# TRZ2 tRNase Z TRZ2, chloroplastic, Arabidopsis thaliana [Q8L633]

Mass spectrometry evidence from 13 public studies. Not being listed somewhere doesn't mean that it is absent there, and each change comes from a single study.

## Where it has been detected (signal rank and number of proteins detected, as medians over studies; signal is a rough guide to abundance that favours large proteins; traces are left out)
  leaf	#2200 of 4300 (1 study)
  seedling	#2900 of 5800 (7 studies, 1700 to 3800)
  cell suspension culture	#3000 of 4800 (1 study)
  whole plant	#4500 of 7700 (2 studies, 2500 to 6400)
  seed	#5300 of 7800 (1 study)

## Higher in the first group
  seeds of Arabidopsis thaliana accession Cvi-0 | imbibed (48 h) vs after-ripened seeds, monosomal fraction | 2.5-fold (n=3)
  8-day-old dark-grown seedlings of Arabidopsis thaliana | lon1-1 mutant vs wild type Col-0 | 1.6-fold (n=3)
  Arabidopsis thaliana cell suspension cultures | light-grown vs dark-grown | 1.8-fold (n=4)

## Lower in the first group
  Arabidopsis thaliana Col-0 plants | nitrogen starvation vs control with nitrogen | 2.9-fold (n=4)
  Arabidopsis thaliana plants | nitrogen starvation vs control with nitrogen, in atg5 knockout | 2.4-fold (n=4)
  Arabidopsis thaliana plants | nitrogen starvation vs control with nitrogen, in atg7 knockout | 2.8-fold (n=4)
  Arabidopsis thaliana plants | carbon starvation vs control with carbon, in atg8 nine-gene mutant | 1.9-fold (n=4)
  Arabidopsis thaliana plants | nitrogen starvation vs control with nitrogen, in atg8 nine-gene mutant | 2.3-fold (n=4)